# Malic enzyme (B2R995) in Homo sapiens

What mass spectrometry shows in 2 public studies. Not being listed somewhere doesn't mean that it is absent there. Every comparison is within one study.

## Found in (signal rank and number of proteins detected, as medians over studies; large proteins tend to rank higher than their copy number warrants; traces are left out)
breast | #3800 of 7300 (1 study)

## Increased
surface proteins of human monocyte-derived macrophages differentiated in culture from CD14+ blood monocytes | interferon gamma (M1 polarisation) vs M-CSF-only control | 3.2x (n=2)
surface proteins of human monocyte-derived macrophages differentiated in culture from CD14+ blood monocytes | interleukin-4 (M2a polarisation) vs M-CSF-only control | 3.2x (n=2)

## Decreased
surgically resected breast tissue from patients with triple-negative breast cancer | triple-negative breast tumor vs matched adjacent non-tumor tissue | 2.5x (n=9)